# Metabolites identified in fetal mouse intestine at embryonic day 17.5 (saline-injected dams)

Whole intestines were collected from mouse fetuses at embryonic day 17.5 whose mothers were injected with saline. The samples serve as controls in a study of maternal immune activation, a model in which an immune challenge during pregnancy is used to study effects on offspring. Compounds were named by library matching of fragment spectra.

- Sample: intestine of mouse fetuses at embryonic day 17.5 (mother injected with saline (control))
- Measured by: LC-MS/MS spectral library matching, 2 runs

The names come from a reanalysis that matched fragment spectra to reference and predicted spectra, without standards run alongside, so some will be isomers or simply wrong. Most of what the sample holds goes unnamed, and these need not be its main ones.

{"molecule": "Glutamic acid", "runs_seen_in": "2/2"}
{"molecule": "Inosine", "runs_seen_in": "2/2"}
{"molecule": "N6-Succinyladenosine", "runs_seen_in": "2/2"}
{"molecule": "Phenylalanine", "runs_seen_in": "1/2"}
{"molecule": "Taurohyocholic acid", "runs_seen_in": "1/2"}
{"molecule": "Tyrosine", "runs_seen_in": "1/2"}

A taurine-conjugated trihydroxy bile acid was matched as taurohyocholic acid; spectral matching cannot reliably tell apart isomers such as the muricholic acids that dominate mouse bile, so the exact species is uncertain. The remaining matches are amino acids and purine metabolites.